# murA (UDP-N-acetylglucosamine 1-carboxyvinyltransferase), Zymomonas mobilis

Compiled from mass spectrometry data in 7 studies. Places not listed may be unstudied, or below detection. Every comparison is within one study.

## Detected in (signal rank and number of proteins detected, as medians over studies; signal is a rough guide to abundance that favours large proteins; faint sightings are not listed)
• cultured cells [no. 310 of 1500 (7 studies, 280 to 390)]

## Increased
• cellobiose-adapted growth vs glucose growth [extracellular fraction (culture supernatant) of Zymomonas mobilis ZM4 expressing Caulobacter crescentus glycosyl hydrolase GH3]: 2× (n=3)
• sucrose-adapted growth vs glucose growth [extracellular fraction (culture supernatant) of Zymomonas mobilis ZM4 expressing Caulobacter crescentus glycosyl hydrolase GH3]: 2.1× (n=3)
• 0.8 M ethanol vs untreated minimal medium [Zymomonas mobilis ZM4 cultures grown anaerobically]: 1.6× (n=3)